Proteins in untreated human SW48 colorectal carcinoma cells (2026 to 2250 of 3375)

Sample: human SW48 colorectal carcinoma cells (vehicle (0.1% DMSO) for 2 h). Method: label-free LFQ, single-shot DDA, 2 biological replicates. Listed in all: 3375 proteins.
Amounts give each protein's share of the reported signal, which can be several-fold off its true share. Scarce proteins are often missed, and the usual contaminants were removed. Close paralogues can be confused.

| gene | name | share (ppm) | seen in |
| --- | --- | --- | --- |
| RNASEH2A | Ribonuclease H2 subunit A | 29 | 2/2 |
| CALD1 | Caldesmon | 29 | 2/2 |
| CRNKL1 | Crooked neck-like protein 1 | 29 | 2/2 |
| PLCB3 | 1-phosphatidylinositol 4,5-bisphosphate phosphodiesterase beta-3 | 29 | 2/2 |
| RELA | Transcription factor p65 | 29 | 2/2 |
| LIG3 | DNA ligase 3 | 29 | 2/2 |
| EIPR1 | EARP and GARP complex-interacting protein 1 | 29 | 2/2 |
| CUL2 | Cullin-2 | 29 | 2/2 |
| PODXL | Podocalyxin | 29 | 2/2 |
| HGH1 | Protein HGH1 homolog | 29 | 2/2 |
| PDCD4 | Programmed cell death protein 4 | 29 | 2/2 |
| STXBP3 | Syntaxin-binding protein 3 | 29 | 2/2 |
| MRPS18B | Small ribosomal subunit protein mS40 | 29 | 2/2 |
| ASL | Argininosuccinate lyase | 29 | 2/2 |
| MYH10 | Myosin-10 | 29 | 1/2 |
| PSMF1 | Proteasome inhibitor PI31 subunit | 29 | 2/2 |
| AGFG1 | Arf-GAP domain and FG repeat-containing protein 1 | 29 | 2/2 |
| ASF1A | Histone chaperone ASF1A | 29 | 2/2 |
| PSMG2 | Proteasome assembly chaperone 2 | 28 | 2/2 |
| MRPS26 | Small ribosomal subunit protein mS26 | 28 | 2/2 |
| SRP54 | Signal recognition particle subunit SRP54 | 28 | 2/2 |
| MICOS13 | MICOS complex subunit MIC13 | 28 | 2/2 |
| IWS1 | Protein IWS1 homolog | 28 | 2/2 |
| TACC3 | Transforming acidic coiled-coil-containing protein 3 | 28 | 2/2 |
| NCAPD2 | Condensin complex subunit 1 | 28 | 2/2 |
| ATXN2 | Ataxin-2 | 28 | 2/2 |
| FOXK1 | Forkhead box protein K1 | 28 | 2/2 |
| NACC1 | Nucleus accumbens-associated protein 1 | 28 | 2/2 |
| ANAPC7 | Anaphase-promoting complex subunit 7 | 28 | 2/2 |
| TRMT6 | tRNA (adenine(58)-N(1))-methyltransferase non-catalytic subunit TRM6 | 28 | 2/2 |
| LCP1 | Plastin-2 | 28 | 2/2 |
| OSBPL1A | Oxysterol-binding protein-related protein 1 | 28 | 1/2 |
| C9orf78 | Splicing factor C9orf78 | 28 | 2/2 |
| DHX36 | ATP-dependent DNA/RNA helicase DHX36 | 28 | 2/2 |
| ECHDC1 | Ethylmalonyl-CoA decarboxylase | 28 | 2/2 |
| GNG12 | Guanine nucleotide-binding protein G(I)/G(S)/G(O) subunit gamma-12 | 28 | 2/2 |
| FNTA | Protein farnesyltransferase/geranylgeranyltransferase type-1 subunit alpha | 28 | 2/2 |
| GMPR2 | GMP reductase 2 | 28 | 2/2 |
| MTA1 | Metastasis-associated protein MTA1 | 28 | 2/2 |
| UBAP2 | Ubiquitin-associated protein 2 | 28 | 2/2 |
| PTRH2 | Peptidyl-tRNA hydrolase 2, mitochondrial | 28 | 2/2 |
| ARIH1 | E3 ubiquitin-protein ligase ARIH1 | 28 | 2/2 |
| SLC25A24 | Mitochondrial adenyl nucleotide antiporter SLC25A24 | 27 | 2/2 |
| C8orf82 | UPF0598 protein C8orf82 | 27 | 2/2 |
| AK4 | Adenylate kinase 4, mitochondrial | 27 | 2/2 |
| ZC3H4 | Zinc finger CCCH domain-containing protein 4 | 27 | 2/2 |
| CHDH | Choline dehydrogenase, mitochondrial | 27 | 2/2 |
| CPS1 | Carbamoyl-phosphate synthase [ammonia], mitochondrial | 27 | 2/2 |
| NXF1 | Nuclear RNA export factor 1 | 27 | 2/2 |
| TRNT1 | CCA tRNA nucleotidyltransferase 1, mitochondrial | 27 | 2/2 |
| KIF2A | Kinesin-like protein KIF2A | 27 | 2/2 |
| IDI1 | Isopentenyl-diphosphate Delta-isomerase 1 | 27 | 2/2 |
| SDF2L1 | Stromal cell-derived factor 2-like protein 1 | 27 | 1/2 |
| RDX | Radixin | 27 | 2/2 |
| WDR75 | WD repeat-containing protein 75 | 27 | 2/2 |
| GNE | Bifunctional UDP-N-acetylglucosamine 2-epimerase/N-acetylmannosamine kinase | 27 | 2/2 |
| ABHD11 | sn-1-specific diacylglycerol lipase ABHD11 | 27 | 2/2 |
| DAP3 | Small ribosomal subunit protein mS29 | 27 | 2/2 |
| TBL2 | Transducin beta-like protein 2 | 27 | 2/2 |
| RAB8A | Ras-related protein Rab-8A | 27 | 2/2 |
| AASDHPPT | L-aminoadipate-semialdehyde dehydrogenase-phosphopantetheinyl transferase | 27 | 2/2 |
| COX20 | Cytochrome c oxidase assembly protein COX20, mitochondrial | 27 | 2/2 |
| DCAF13 | DDB1- and CUL4-associated factor 13 | 27 | 2/2 |
| ZC3HC1 | Zinc finger C3HC-type protein 1 | 27 | 2/2 |
| ANLN | Anillin | 27 | 2/2 |
| FN3K | Fructosamine-3-kinase | 27 | 2/2 |
| WDR82 | WD repeat-containing protein 82 | 27 | 2/2 |
| PDPR | Pyruvate dehydrogenase phosphatase regulatory subunit, mitochondrial | 26 | 2/2 |
| POLR2E | DNA-directed RNA polymerases I, II, and III subunit RPABC1 | 26 | 2/2 |
| CPSF1 | Cleavage and polyadenylation specificity factor subunit 1 | 26 | 2/2 |
| XAB2 | Pre-mRNA-splicing factor SYF1 | 26 | 2/2 |
| NKRF | NF-kappa-B-repressing factor | 26 | 2/2 |
| SLC7A1 | High affinity cationic amino acid transporter 1 | 26 | 1/2 |
| PIN4 | Peptidyl-prolyl cis-trans isomerase NIMA-interacting 4 | 26 | 2/2 |
| PPM1H | Protein phosphatase 1H | 26 | 1/2 |
| ASPH | Aspartyl/asparaginyl beta-hydroxylase | 26 | 2/2 |
| PLXNB2 | Plexin-B2 | 26 | 2/2 |
| PTGR1 | Prostaglandin reductase 1 | 26 | 2/2 |
| CDC73 | Parafibromin | 26 | 2/2 |
| PRKAR1A | cAMP-dependent protein kinase type I-alpha regulatory subunit | 26 | 2/2 |
| DHX38 | Pre-mRNA-splicing factor ATP-dependent RNA helicase PRP16 | 26 | 2/2 |
| TMED4 | Transmembrane emp24 domain-containing protein 4 | 26 | 2/2 |
| HSD17B11 | Estradiol 17-beta-dehydrogenase 11 | 26 | 2/2 |
| TMEM33 | Transmembrane protein 33 | 26 | 2/2 |
| ZNRD2 | Protein ZNRD2 | 26 | 2/2 |
| SRSF4 | Serine/arginine-rich splicing factor 4 | 26 | 2/2 |
| NOL11 | Nucleolar protein 11 | 26 | 2/2 |
| ARRB1 | Beta-arrestin-1 | 26 | 2/2 |
| PGM3 | Phosphoacetylglucosamine mutase | 26 | 1/2 |
| COPS7A | COP9 signalosome complex subunit 7a | 26 | 2/2 |
| KLF5 | Krueppel-like factor 5 | 26 | 2/2 |
| NEK7 | Serine/threonine-protein kinase Nek7 | 26 | 2/2 |
| UBQLN4 | Ubiquilin-4 | 26 | 2/2 |
| PCYT2 | Ethanolamine-phosphate cytidylyltransferase | 26 | 2/2 |
| ATP6V1C1 | V-type proton ATPase subunit C 1 | 26 | 2/2 |
| DOCK7 | Dedicator of cytokinesis protein 7 | 26 | 2/2 |
| SMARCE1 | SWI/SNF-related matrix-associated actin-dependent regulator of chromatin subfamily E member 1 | 26 | 2/2 |
| CRAT | Carnitine O-acetyltransferase | 26 | 2/2 |
| PELO | Protein pelota homolog | 26 | 2/2 |
| UTP3 | Something about silencing protein 10 | 26 | 2/2 |
| ALCAM | CD166 antigen | 26 | 2/2 |
| RRP15 | RRP15-like protein | 26 | 2/2 |
| SRPRB | Signal recognition particle receptor subunit beta | 26 | 2/2 |
| MXRA7 | Matrix-remodeling-associated protein 7 | 25 | 2/2 |
| POLD2 | DNA polymerase delta subunit 2 | 25 | 2/2 |
| KRI1 | Protein KRI1 homolog | 25 | 2/2 |
| FAM50A | Protein FAM50A | 25 | 2/2 |
| CKS2 | Cyclin-dependent kinases regulatory subunit 2 | 25 | 1/2 |
| ZFPL1 | Zinc finger protein-like 1 | 25 | 2/2 |
| CFAP20 | Cilia- and flagella-associated protein 20 | 25 | 2/2 |
| UGP2 | UTP--glucose-1-phosphate uridylyltransferase | 25 | 2/2 |
| THOC1 | THO complex subunit 1 | 25 | 2/2 |
| LSM12 | Protein LSM12 | 25 | 2/2 |
| SEC24B | Protein transport protein Sec24B | 25 | 2/2 |
| COQ9 | Ubiquinone biosynthesis protein COQ9, mitochondrial | 25 | 2/2 |
| THOC6 | THO complex subunit 6 | 25 | 2/2 |
| EIF4EBP1 | Eukaryotic translation initiation factor 4E-binding protein 1 | 25 | 1/2 |
| NOP14 | Nucleolar protein 14 | 25 | 2/2 |
| ADD1 | Alpha-adducin | 25 | 2/2 |
| UTP4 | U3 small nucleolar RNA-associated protein 4 homolog | 25 | 2/2 |
| ACTR1B | Beta-centractin | 25 | 2/2 |
| MPG | DNA-3-methyladenine glycosylase | 25 | 2/2 |
| PPL | Periplakin | 25 | 2/2 |
| CRYL1 | Lambda-crystallin homolog | 25 | 2/2 |
| RDH13 | Retinol dehydrogenase 13 | 25 | 2/2 |
| WDR74 | WD repeat-containing protein 74 | 25 | 2/2 |
| PRCC | Proline-rich protein PRCC | 25 | 2/2 |
| DERA | Deoxyribose-phosphate aldolase | 25 | 2/2 |
| RMDN3 | Regulator of microtubule dynamics protein 3 | 25 | 1/2 |
| CHCHD4 | Mitochondrial intermembrane space import and assembly protein 40 | 25 | 2/2 |
| EXOC4 | Exocyst complex component 4 | 25 | 2/2 |
| RAD23A | UV excision repair protein RAD23 homolog A | 25 | 2/2 |
| PANK4 | 4'-phosphopantetheine phosphatase | 25 | 2/2 |
| NTPCR | Cancer-related nucleoside-triphosphatase | 25 | 2/2 |
| OXSR1 | Serine/threonine-protein kinase OSR1 | 25 | 2/2 |
| SPCS2 | Signal peptidase complex subunit 2 | 25 | 2/2 |
| GOLGA2 | Golgin subfamily A member 2 | 25 | 2/2 |
| NSUN5 | 28S rRNA (cytosine-C(5))-methyltransferase | 25 | 2/2 |
| EXOC7 | Exocyst complex component 7 | 25 | 2/2 |
| UBE2Z | Ubiquitin-conjugating enzyme E2 Z | 25 | 2/2 |
| CC2D1A | Coiled-coil and C2 domain-containing protein 1A | 25 | 2/2 |
| SARG | Specifically androgen-regulated gene protein | 25 | 2/2 |
| EMC8 | ER membrane protein complex subunit 8 | 24 | 2/2 |
| AQR | RNA helicase aquarius | 24 | 2/2 |
| CCDC12 | Coiled-coil domain-containing protein 12 | 24 | 2/2 |
| CTH | Cystathionine gamma-lyase | 24 | 1/2 |
| EPS15L1 | Epidermal growth factor receptor substrate 15-like 1 | 24 | 2/2 |
| CASP6 | Caspase-6 | 24 | 2/2 |
| ARL3 | ADP-ribosylation factor-like protein 3 | 24 | 2/2 |
| DCK | Deoxycytidine kinase | 24 | 2/2 |
| ARMC6 | Armadillo repeat-containing protein 6 | 24 | 2/2 |
| LANCL2 | LanC-like protein 2 | 24 | 2/2 |
| TM9SF4 | Transmembrane 9 superfamily member 4 | 24 | 2/2 |
| UBE2C | Ubiquitin-conjugating enzyme E2 C | 24 | 1/2 |
| SMARCA4 | SWI/SNF-related matrix-associated actin-dependent regulator of chromatin subfamily A member 4 | 24 | 2/2 |
| MRPL39 | Large ribosomal subunit protein mL39 | 24 | 2/2 |
| FTO | Alpha-ketoglutarate-dependent dioxygenase FTO | 24 | 2/2 |
| FKBP15 | FK506-binding protein 15 | 24 | 2/2 |
| ACAD8 | Isobutyryl-CoA dehydrogenase, mitochondrial | 24 | 2/2 |
| SNX9 | Sorting nexin-9 | 24 | 2/2 |
| ADPRS | ADP-ribosylhydrolase ARH3 | 24 | 2/2 |
| MYO1E | Unconventional myosin-Ie | 24 | 2/2 |
| TRAPPC3 | Trafficking protein particle complex subunit 3 | 24 | 2/2 |
| HPSE | Heparanase | 24 | 2/2 |
| CDK2 | Cyclin-dependent kinase 2 | 24 | 2/2 |
| GMDS | GDP-mannose 4,6 dehydratase | 23 | 1/2 |
| ESF1 | ESF1 homolog | 23 | 2/2 |
| STRN3 | Striatin-3 | 23 | 2/2 |
| SPTBN2 | Spectrin beta chain, non-erythrocytic 2 | 23 | 2/2 |
| ZNF622 | Cytoplasmic 60S subunit biogenesis factor ZNF622 | 23 | 2/2 |
| BPHL | Serine hydrolase BPHL | 23 | 2/2 |
| TMEM165 | Putative divalent cation/proton antiporter TMEM165 | 23 | 2/2 |
| CENPV | Centromere protein V | 23 | 2/2 |
| OCIAD2 | OCIA domain-containing protein 2 | 23 | 2/2 |
| TIMM8A | Mitochondrial import inner membrane translocase subunit Tim8 A | 23 | 1/2 |
| STRN | Striatin | 23 | 2/2 |
| NELFA | Negative elongation factor A | 23 | 2/2 |
| ZC3H11A | Zinc finger CCCH domain-containing protein 11A | 23 | 2/2 |
| HIP1 | Huntingtin-interacting protein 1 | 23 | 2/2 |
| SP100 | Nuclear autoantigen Sp-100 | 23 | 2/2 |
| HAGH | Hydroxyacylglutathione hydrolase, mitochondrial | 23 | 2/2 |
| NDUFB4 | NADH dehydrogenase [ubiquinone] 1 beta subcomplex subunit 4 | 23 | 2/2 |
| ASH2L | Set1/Ash2 histone methyltransferase complex subunit ASH2 | 23 | 2/2 |
| PAWR | PRKC apoptosis WT1 regulator protein | 23 | 2/2 |
| NUDCD1 | NudC domain-containing protein 1 | 23 | 2/2 |
| LEO1 | RNA polymerase-associated protein LEO1 | 23 | 2/2 |
| DCP1A | mRNA-decapping enzyme 1A | 23 | 2/2 |
| RAB18 | Ras-related protein Rab-18 | 23 | 2/2 |
| GMPPA | Mannose-1-phosphate guanylyltransferase regulatory subunit alpha | 23 | 2/2 |
| DPM3 | Dolichol-phosphate mannosyltransferase subunit 3 | 23 | 2/2 |
| TBCE | Tubulin-specific chaperone E | 23 | 2/2 |
| TTN | Titin | 23 | 1/2 |
| SEC24A | Protein transport protein Sec24A | 23 | 2/2 |
| MAD1L1 | Mitotic spindle assembly checkpoint protein MAD1 | 23 | 2/2 |
| ACSS1 | Acetyl-coenzyme A synthetase 2-like, mitochondrial | 23 | 2/2 |
| NME3 | Nucleoside diphosphate kinase 3 | 23 | 2/2 |
| DPM1 | Dolichol-phosphate mannosyltransferase subunit 1 | 23 | 2/2 |
| SIN3A | Paired amphipathic helix protein Sin3a | 23 | 2/2 |
| GTF3C4 | General transcription factor 3C polypeptide 4 | 23 | 2/2 |
| YTHDC1 | YTH domain-containing protein 1 | 23 | 2/2 |
| ATP5ME | ATP synthase F(0) complex subunit e, mitochondrial | 23 | 2/2 |
| MRPL16 | Large ribosomal subunit protein uL16m | 23 | 2/2 |
| LARS2 | Leucine--tRNA ligase, mitochondrial | 23 | 2/2 |
| EIF2B3 | Translation initiation factor eIF2B subunit gamma | 23 | 2/2 |
| PPP1R2/PPP1R2B | Protein phosphatase inhibitor 2 | 23 | 2/2 |
| CTR9 | RNA polymerase-associated protein CTR9 homolog | 23 | 2/2 |
| RNF113A | E3 ubiquitin-protein ligase RNF113A | 22 | 2/2 |
| PPFIA1 | Liprin-alpha-1 | 22 | 2/2 |
| USP15 | Ubiquitin carboxyl-terminal hydrolase 15 | 22 | 2/2 |
| SMPDL3B | Acid sphingomyelinase-like phosphodiesterase 3b | 22 | 2/2 |
| NCLN | BOS complex subunit NCLN | 22 | 2/2 |
| PARVA | Alpha-parvin | 22 | 2/2 |
| DDX20 | Probable ATP-dependent RNA helicase DDX20 | 22 | 2/2 |
| POLR1G | DNA-directed RNA polymerase I subunit RPA34 | 22 | 2/2 |
| PML | Protein PML | 22 | 2/2 |
| SULT2B1 | Sulfotransferase 2B1 | 22 | 2/2 |
| DBR1 | Lariat debranching enzyme | 22 | 2/2 |
| MMS19 | MMS19 nucleotide excision repair protein homolog | 22 | 2/2 |
| MRI1 | Methylthioribose-1-phosphate isomerase | 22 | 2/2 |
| RTF2 | Replication termination factor 2 | 22 | 1/2 |
| GOLGA3 | Golgin subfamily A member 3 | 22 | 2/2 |
| WDR70 | WD repeat-containing protein 70 | 22 | 2/2 |
| ERLIN2 | Erlin-2 | 22 | 1/2 |
| RPL7L1 | Ribosomal protein uL30-like | 22 | 2/2 |
| CNOT9 | CCR4-NOT transcription complex subunit 9 | 22 | 2/2 |